# Cricetulus griseus Protein 4.1 (I79_004172)

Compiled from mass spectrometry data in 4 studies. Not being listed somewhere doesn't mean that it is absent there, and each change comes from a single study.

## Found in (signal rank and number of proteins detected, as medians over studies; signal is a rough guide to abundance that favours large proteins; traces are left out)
CHO-K1 cells	rank 1600 of 4400 (3 studies, 1400 to 3100)
CHO-K1GS cells	rank 2200 of 4700 (1 study)

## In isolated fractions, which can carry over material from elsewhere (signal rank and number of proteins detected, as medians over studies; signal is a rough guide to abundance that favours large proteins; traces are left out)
CHO cells, subcellular fractions pooled	rank 1300 of 4600 (1 study)